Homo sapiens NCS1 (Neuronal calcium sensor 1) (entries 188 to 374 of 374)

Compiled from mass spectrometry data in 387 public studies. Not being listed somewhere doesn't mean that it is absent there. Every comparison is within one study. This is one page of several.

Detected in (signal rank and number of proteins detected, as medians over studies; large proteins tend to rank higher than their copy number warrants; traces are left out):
- brain endothelial cells [rank 4400 of 8500 (1 study)]
- A375R cells [rank 3600 of 5600 (1 study)]
- MCF7 cells [rank 4300 of 7800 (9 studies, middle half 3800 to 4400)]
- HEK293T cells [rank 4000 of 6700 (14 studies, middle half 3100 to 4300)]
- HCCLM3 cells [rank 3700 of 5800 (1 study)]
- 1BR3-hTERT cells [rank 4200 of 7400 (1 study)]
- HFF-1 cells [rank 4100 of 7200 (2 studies, 3200 to 5100)]
- Huh7 cells [rank 4300 of 7900 (6 studies, 3000 to 5600)]
- H1299 cells [rank 4300 of 7500 (2 studies, 3500 to 5100)]
- HPNE cells [rank 3500 of 4900 (1 study)]
- DKFZ-BT40 cells [rank 3700 of 5600 (1 study)]
- HaCaT cells [rank 4700 of 9000 (2 studies, 4100 to 5300)]
- SW620 cells [rank 4400 of 7900 (1 study)]
- A549 cells (Homo sapiens with Influenza A virus) [rank 4600 of 8600 (3 studies, 3900 to 5100)]
- A549-ACE2 cells (Homo sapiens with Severe acute respiratory syndrome coronavirus 2) [rank 3600 of 5200 (1 study)]
- mammary xenograft tumor (Homo sapiens with Mus musculus) [rank 4500 of 8100 (1 study)]
- BJ-5ta cells [rank 4000 of 6400 (1 study)]
- EBC-1 cells [rank 4200 of 7100 (1 study)]
- stem cell-derived cerebral organoids [rank 3800 of 5600 (1 study)]
- A549 cells [rank 4300 of 7400 (12 studies, middle half 3900 to 4600)]
- fibroblasts [rank 4300 of 7300 (3 studies, 3000 to 5100)]
- MDA-MB-468 cells [rank 4800 of 8800 (2 studies, 3900 to 5600)]
- induced pluripotent stem cells [rank 4500 of 7900 (5 studies, 3700 to 6200)]
- ovarian clear cell carcinoma cells [rank 4000 of 6100 (1 study)]
- Jurkat cells [rank 4000 of 6100 (2 studies, 2500 to 5400)]
- K562 cells [rank 4400 of 7300 (4 studies, 2900 to 5900)]
- HFFF-TERT fibroblasts (Homo sapiens with Vaccinia virus) [rank 4300 of 6900 (2 studies, 3300 to 5300)]
- colon cancer cells [rank 4000 of 6100 (1 study)]
- 293T cells [rank 4500 of 7600 (1 study)]
- HFFF-TERT fibroblasts [rank 4300 of 6900 (2 studies, 3200 to 5400)]
- 293T cells (Homo sapiens with Severe acute respiratory syndrome coronavirus 2) [rank 4500 of 7600 (1 study)]
- HUVEC [rank 4800 of 8500 (3 studies, 2700 to 5500)]
- Huh7 cells (Homo sapiens with Severe acute respiratory syndrome coronavirus 2) [rank 4600 of 7600 (1 study)]
- T24 cells [rank 4600 of 7700 (2 studies, 3800 to 5500)]
- HEK293 Flp-In cells [rank 4900 of 8400 (1 study)]
- pancreatic tumor [rank 4700 of 7600 (1 study)]
- prostate cancer cells [rank 5200 of 9600 (1 study)]
- NB4 cells [rank 4100 of 6000 (1 study)]
- A549-hACE2 cells [rank 4400 of 6700 (1 study)]
- LS1034 cells [rank 4800 of 7900 (1 study)]
- liver endothelial cells [rank 5000 of 8400 (1 study)]
- A549-hACE2 cells (Homo sapiens with Severe acute respiratory syndrome coronavirus 2) [rank 4500 of 6700 (1 study)]
- NCI-H660 cells [rank 5300 of 9500 (1 study)]
- pericytes [rank 4400 of 6500 (1 study)]
- PEO1 cells [rank 4400 of 6300 (1 study)]
- iPSC-derived midbrain progenitor cells [rank 4500 of 6700 (1 study)]
- fibroblasts (Homo sapiens with human cytomegalovirus) [rank 4500 of 6600 (1 study)]
- T-REx-293 cells [rank 5200 of 8900 (1 study)]
- K029A cells [rank 4500 of 6600 (1 study)]
- melanoma cells [rank 4800 of 7400 (1 study)]
- A673 cells [rank 4400 of 6300 (1 study)]
- HFFF-TERT fibroblasts (Homo sapiens with Human betaherpesvirus 5) [rank 4700 of 7000 (2 studies, 4000 to 5400)]
- colon organoids [rank 4600 of 6800 (1 study)]
- QBI-293 cells [rank 4700 of 7000 (1 study)]
- MV4-11 cells [rank 4600 of 6700 (3 studies, 3800 to 5300)]
- DLD-1 cells [rank 5500 of 9300 (2 studies, 4900 to 6000)]
- bone marrow mesenchymal stem cells [rank 4800 of 7100 (1 study)]
- iPSC-derived cardiac cells [rank 4700 of 6800 (1 study)]
- liver sinusoidal endothelial cells [rank 4700 of 6800 (1 study)]
- HMy2.C1R cells [rank 5100 of 7700 (1 study)]
- BT-20 cells [rank 5200 of 8100 (1 study)]
- T47D cells [rank 4800 of 6900 (1 study)]
- D283 Med cells [rank 5700 of 9600 (1 study)]
- iPSC-derived retinal pigment epithelium [rank 5100 of 7600 (1 study)]
- Merkel cell carcinoma xenograft tumor (Homo sapiens with Mus musculus) [rank 6100 of 11000 (1 study)]
- LS180 cells [rank 6200 of 11000 (1 study)]
- gastric cancer cell lines [rank 5200 of 7500 (1 study)]
- ovarian tumor [rank 5800 of 8900 (1 study)]
- Flp-In T-REx 293 cells [rank 5600 of 8300 (1 study)]
- medulloblastoma [rank 5600 of 8200 (1 study)]
- medulloblastoma tumor [rank 5700 of 8300 (1 study)]
- endothelial colony forming cells [rank 5700 of 8300 (1 study)]
- COR-L24 cells [rank 5900 of 8500 (1 study)]
- PSN1 cells [rank 6000 of 8900 (1 study)]
- head and neck squamous cell carcinoma tumor [rank 6200 of 9200 (1 study)]

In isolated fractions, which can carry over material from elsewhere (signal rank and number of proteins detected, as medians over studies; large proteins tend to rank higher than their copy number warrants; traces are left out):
- hippocampus, RIPA buffer extract [rank 380 of 4200 (1 study)]
- white matter, extracellular vesicles [rank 500 of 3500 (1 study)]
- cerebral cortex, synaptoneurosomes [rank 770 of 5400 (1 study)]
- trophectoderm stem cells, extracellular vesicles [rank 560 of 2300 (1 study)]
- A549 cells, early endosomes (Homo sapiens with Influenza A virus) [rank 1200 of 7400 (1 study)]
- neuroblastoma xenograft, plasma membrane [rank 1000 of 4500 (1 study)]
- NB-EBC1 cells, plasma membrane [rank 1100 of 5000 (1 study)]
- A549 cells, late endosomes (Homo sapiens with Influenza A virus) [rank 1400 of 7200 (1 study)]
- hippocampus, lysis buffer extract [rank 1200 of 4300 (1 study)]

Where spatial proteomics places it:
- cytosol [U2OS cells, SGBS preadipocytes]
- plasma membrane [HEK293 cells, A549 cells]

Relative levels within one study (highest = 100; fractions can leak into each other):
- autonomic ganglia cancer cell lines 100, bone cancer cell lines 48, central nervous system cancer cell lines 47, kidney cancer cell lines 44, down to haematopoietic and lymphoid cancer cell lines 10
- BT-549 cells 100, HCC1569 cells 79, HCC1187 cells 78, MCF7 cells 75, down to SK-BR-3 cells 47
- MDA-MB-157 cells 100, MCF7 cells 82, CAL-51 cells 77, HCC38 cells 71, down to HCC1419 cells 38
- HCC1599 cells 100, BT-549 cells 87, HCC2157 cells 56, SUM185PE cells 47, down to MDA-MB-453 cells 29
- RKO cells 100, induced pluripotent stem cells 15, HT-29 cells 11
- foreskin fibroblasts 100, embryoid bodies 61, embryonic stem cells 57
- foreskin fibroblasts 100, embryonic stem cells 63, embryoid bodies 50
- RPMI-7951 cells 100, SH-4 cells 34, G-361 cells 34, A375 cells 23, down to SK-MEL-1 cells 19
- HAL-01 cells 100, KARPAS-45 cells 87, 697 cells 82, MOLT-16 cells 71, down to NALM-6 cells 4
- fractions of trophectoderm stem cells: extracellular vesicles 100
- SK-N-AS cells 100, CAL-33 cells 48, HEK293T cells 42, Jurkat cells 20
- RPE1 cells 100, HCT116 cells 80, U2OS cells 65, HEK293T cells 37
- PH5CH hepatocytes 100, HLE cells 81, HLF cells 66, Hep3B cells 63, down to PLC/PRF/5 cells 6
- PH5CH cells 100, HLE cells 82, PH5CH-LTm cells 70, HLF cells 66, down to PLC/PRF/5 cells 6
- NCI-H1975 cells culture medium 100, NCI-H1437 cells culture medium 56, NCI-H23 cells culture medium 26
- GIN8 cells membranes 100, GIN28 cells membranes 52, GIN31 cells membranes 35, astrocytes membranes 28
- NIH:OVCAR-3 cells 100, KURAMOCHI cells 88, ES-2 cells 86, OVSAHO cells 81, down to CaOV3 cells 37
- fractions of neural stem cells: cytosol 100, whole 92, nucleus 43
- fractions of HEK293T cells: microsomes 100, whole 100, REEP5-positive ER membrane vesicles 52
- fractions of MDA-MB-231 cells: large extracellular vesicles 100, motile vesicles 68, small extracellular vesicles 64, blebbisomes 44

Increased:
- doxycycline-induced EWSR1-FLI1 knockdown vs untreated, in human A673 Ewing sarcoma cells with doxycycline-inducible EWSR1-FLI1 shRNA: 1.6x (n=3)
- BT-549 triple-negative breast cancer cells vs non-tumorigenic MCF-10A cells, in human BT-549 breast cancer cells vs human MCF-10A breast epithelial cells: 17x (n=9)
- day 70 vs day 0 of differentiation, in human cerebral organoids derived from stem cells: 2.6x (n=4)
- day 120 vs day 0 of differentiation, in human cerebral organoids derived from stem cells: 2.7x (n=4)
- cortical organoids (IDMA medium) vs undifferentiated iPSCs, in 10-week cortical organoids differentiated from human induced pluripotent stem cells vs human induced pluripotent stem cells (UCLiOO017-A-1 line): 14x (n=3)
- cortical organoids (BrainPhys medium) vs undifferentiated iPSCs, in 10-week cortical organoids differentiated from human induced pluripotent stem cells vs human induced pluripotent stem cells (UCLiOO017-A-1 line): 7.5x (n=3)
- 14 days of differentiation (PBS) vs undifferentiated, in human neural stem cells differentiated in culture for 14 days vs human neural stem cells in culture: 2.2x (n=3)
- 60 days of differentiation vs undifferentiated stem cells, in human neocortex-derived neuroepithelial stem cell cultures: 1.6x (n=3)
- gefitinib-resistant HCC827/GR vs parental HCC827, in human HCC827 lung adenocarcinoma cells: 3.8x (n=3)
- hypoxia (1% O2, 1 week) vs normoxia (21% O2), in human HEK293 wild-type cells: 2.1x (n=3)
- 14 days on 2D polystyrene vs day 0, in CD34-positive hematopoietic stem cells from mobilized peripheral blood of healthy donors, expanded in vitro: 2.7x (n=4)
- 14 days on 3D PDMS scaffolds vs day 0, in CD34-positive hematopoietic stem cells from mobilized peripheral blood of healthy donors, expanded in vitro: 2.4x (n=4)
- HNF4A DNA-binding domain deletion vs wild type, at day 16, in immature hepatocytes (day 16 of differentiation) derived from human embryonic stem cells: 1.8x (n=4)
- Ngn2-induced neurons (18 days) vs hiPSCs, in human hiPSC-derived Ngn2-induced neurons vs human hiPSCs: 6.1x (n=2)
- day 4 vs day 0 of neuronal differentiation, in H9 human embryonic stem cells differentiating into induced neurons by NGN2 induction: 1.8x (n=2)
- day 6 vs day 0 of neuronal differentiation, in H9 human embryonic stem cells differentiating into induced neurons by NGN2 induction: 2.1x (n=2)
- day 8 vs day 0 of neuronal differentiation, in H9 human embryonic stem cells differentiating into induced neurons by NGN2 induction: 3.6x (n=2)
- day 10 vs day 0 of neuronal differentiation, in H9 human embryonic stem cells differentiating into induced neurons by NGN2 induction: 4.4x (n=2); this study has 3 more such comparisons
- 9 days of differentiation vs undifferentiated iPSCs, in human iPSC-derived NGN2-induced glial-free excitatory neurons (igNeurons) differentiated from iPSCs: quantified only in Day 9 (n=3)
- day 40 neurons vs undifferentiated iPSCs, in human iPSC-derived NGN2-induced glial-free excitatory neurons (igNeurons) differentiated from iPSCs: quantified only in Day 40 (n=3)
- day 7 of neuronal induction vs undifferentiated iPSCs, in human iPSC-derived cells carrying doxycycline-inducible NGN2, cultured feeder-free: 8.2x (n=3)
- day 14 of neuronal induction vs undifferentiated iPSCs, in human iPSC-derived cells carrying doxycycline-inducible NGN2, cultured feeder-free: 7.6x (n=3)
- day 3 of neuronal differentiation vs undifferentiated iPSCs, in human KOLF2.1J iPSCs differentiated into neurons in culture: 2.5x (n=5)
- day 7 of neuronal differentiation vs undifferentiated iPSCs, in human KOLF2.1J iPSCs differentiated into neurons in culture: 3x (n=5)
- day 10 of neuronal differentiation vs undifferentiated iPSCs, in human KOLF2.1J iPSCs differentiated into neurons in culture: 3.3x (n=5)
- day 14 of neuronal differentiation vs undifferentiated iPSCs, in human KOLF2.1J iPSCs differentiated into neurons in culture: 3.9x (n=5); this study has 2 more such comparisons
- day 3 vs day 0 of doxycycline-induced NGN3 differentiation, in human NGN3-inducible iPSC-derived neurons (NGN3m line) differentiated in culture: 3.4x (n=3)
- day 5 vs day 0 of doxycycline-induced NGN3 differentiation, in human NGN3-inducible iPSC-derived neurons (NGN3m line) differentiated in culture: 4.2x (n=3)
- day 15 of differentiation vs day 0, wild type, in human LUHMES cells differentiated towards neurons in culture: 2.8x (n=3)
- squamous cell carcinoma vs adenocarcinoma, in early-stage non-small cell lung cancer tumours: 1.3x (n=32)
- TGF-β1 vs untreated, in human LX-2 hepatic stellate cell line lysates: 1.5x (n=6)
- palbociclib (7 days) vs DMSO, serum-free medium for the last 24 h, in human MDA-MB-231 breast cancer cells: 1.4x (n=3)
- MDA-MB-231 triple-negative breast cancer cells vs non-tumorigenic MCF-10A cells, in human MDA-MB-231 breast cancer cells vs human MCF-10A breast epithelial cells: 2.8x (n=9)
- formalin-fixed paraffin-embedded vs fresh frozen preservation, in WHO grade I meningioma tumour tissue from patients: 1.6x (n=8)
- ALKAL2 (24 h) vs untreated, in human NB1 neuroblastoma cells: 1.5x (n=2)
- 10 µM TBBPA vs DMSO (8 days), in in vitro differentiated human SGBS adipocytes: quantified only in TBBPA 10 µM 8d (n=4)
- differentiated vs undifferentiated, wild type, in human SH-SY5Y neuroblastoma cells: 1.6x (n=3)
- day 60 vs day 40, in intact dorsal forebrain-enriched telencephalic organoids grown from human H9 embryonic stem cells: 1.7x (n=3)
- day 90 vs day 60, in intact dorsal forebrain-enriched telencephalic organoids grown from human H9 embryonic stem cells: 1.7x (n=3)
- TBXT-inhibiting DARPin D4 vs control DARPin E3_5, both with IGFBP3 knockout, in human UM-Chor1 chordoma cells expressing Cas9: 1.9x (n=3)

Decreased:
- CR-1-31-B (10 nM, 36 h) vs DMSO, in human A375 melanoma cells: 1.6x (n=4)
- BRAF-inhibitor-resistant A375R vs parental A375, both DMSO-treated, in BRAF-inhibitor-resistant human A375R melanoma cells selected with PLX4032 vs human A375 melanoma cells: 1.6x (n=4)
- adrenocortical tumour vs normal adrenal tissue, in adrenal gland tissue from children: 1.6x (n=32)
- triple-negative breast tumor vs matched adjacent non-tumor tissue, in surgically resected breast tissue from patients with triple-negative breast cancer: 2.2x (n=9)
- FBL knockdown vs scrambled control, 48 h, in cultured human cells: 1.6x (n=3)
- FBL knockdown vs scrambled control, 96 h, in cultured human cells: 1.6x (n=3)
- chronic heat stress 39 °C for 1 day vs 37 °C, wild type, in human HEK293T cells: 1.6x (n=3)
- chronic heat stress 39 °C for 4 days vs 37 °C, Hsp90α knockout, in human HEK293T cells: 1.7x (n=3)
- MLN4924 vs DMSO in complete medium, in human HEK293T cells: 1.5x (n=4)
- MVA infection (18 h) vs mock-infected, in human HFFF-TERT telomerase-immortalised foreskin fibroblasts: 1.4x (n=2)
- MVA infection with cytosine arabinoside (18 h) vs mock-infected, in human HFFF-TERT telomerase-immortalised foreskin fibroblasts: 1.4x (n=2)
- induced hepatocytes vs iPSCs, both control, in induced hepatocytes differentiated from human iPSCs in culture vs human induced pluripotent stem cells: quantified only in iPSC control (n=5)
- ATG12 knockout vs wild type, in day-12 induced neurons derived from human H9 embryonic stem cells: 1.7x (n=3)
- iPSC 201B7 vs parental dermal fibroblasts, in human induced pluripotent stem cells 201B7 vs human dermal fibroblasts HDF1388 in culture: 1.9x (n=3)
- chronic BRAF-inhibitor resistant vs parental, both DMSO-treated, in human K029A melanoma cells: 2x (n=3)
- differentiation day 3 (72 h) vs proliferating myoblasts (day -1), in immortalized human KM155C25 skeletal muscle satellite cells: 1.5x (n=3)
- differentiation day 4 (96 h) vs proliferating myoblasts (day -1), in immortalized human KM155C25 skeletal muscle satellite cells: 1.4x (n=3)
- 10 nM R1881 vs ethanol vehicle, in human LNCaP cells grown in charcoal-stripped serum medium: 2.2x (n=3)
- compound T (48 h) vs DMSO, in human LNCaP cells: 1.5x (n=3)
- ALKAL2 with lorlatinib vs ALKAL2 alone, 24 h, in human NB1 neuroblastoma cells: 1.8x (n=2)
- PC3 prostate cancer cells vs benign RWPE-1 cells, both in MEM, in human PC3 prostate cancer cells vs human RWPE-1 benign prostate epithelial cells: quantified only in RWPE-1 MEM (n=3)

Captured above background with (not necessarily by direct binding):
- EPHB6-BirA*-FLAG pull-down vs YFP-BirA*-FLAG control, in streptavidin pull-downs from human Flp-In T-REx HEK293 cells expressing BirA* fusion proteins, treated with tetracycline and biotin: quantified only in EPHB6 bait (n=3)
- ubiquitin pull-down vs empty beads, in Strep-Tactin pull-downs from human HEK293T cell lysate: 180x (n=3)
- late endosome/lysosome APEX2 (LAMTOR1) vs cytosolic APEX2 (NES), in streptavidin pull-downs of APEX2-biotinylated proteins from human HEK293T cells: 2.2x (n=3)
- PRICKLE3 miniTurboID vs miniTurboID alone, in streptavidin pull-downs of biotinylated proteins from human HEK293 T-REx cells expressing miniTurboID-V5: 5.6x (n=5)

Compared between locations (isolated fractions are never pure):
- density fraction 4 (endo-lysosomal-enriched EVs) vs fraction 1 (plasma membrane-enriched EVs), in extracellular vesicles isolated by density gradient from postmortem brain tissue of individuals with Alzheimer's disease: 2.4x lower (n=8)
- density fraction 8 vs fraction 1, in extracellular vesicles isolated by density gradient from postmortem brain tissue of individuals with Alzheimer's disease: 2x lower (n=5)
- FOXJ1-positive vs FOXJ1-negative epithelium, in laser-microdissected epithelial cells from human fallopian tube lesions and high-grade serous carcinoma: 1.6x higher (n=25)
- foreskin fibroblasts vs H9 embryonic stem cells, in Homo sapiens: 1.7x higher (n=3)
- foreskin fibroblasts vs HS980 embryonic stem cells, in Homo sapiens: 1.6x higher (n=3)
- hepatic stellate cells vs hepatocytes, in Homo sapiens: quantified only in Stellate cells (n=3)
- HepG2 cells vs PH5CH hepatocytes, in Homo sapiens: 12x lower (n=3)
- neurites vs somata, wild-type ZNF804A, in Homo sapiens iPSC-derived cortical neurons: 1.8x higher (n=5)
- KURAMOCHI vs CAOV3 cells, in Homo sapiens: 2.3x higher (n=6)
- nucleus vs whole cell input, in human neural stem cells: 2x lower (n=4)
- nucleus vs cytosol, in human neural stem cells: 2.2x lower (n=4)
- hSYN1::dTomato+ neurons vs SOX2::EGFP+ progenitors at day 60, in Homo sapiens: 1.7x higher (n=3)
- hSYN1::dTomato+ neurons vs SOX2::EGFP+ progenitors at day 90, in Homo sapiens: 1.8x higher (n=3)
- hSYN1::dTomato+ neurons vs SOX2::EGFP+ progenitors at day 120, in Homo sapiens: 1.8x higher (n=3)
- RKO cells vs iPSCs, in Homo sapiens: 6.9x higher (n=3)
- extracellular vesicles vs whole cell lysate, in Homo sapiens trophectoderm stem cells: 8.7x higher (n=6)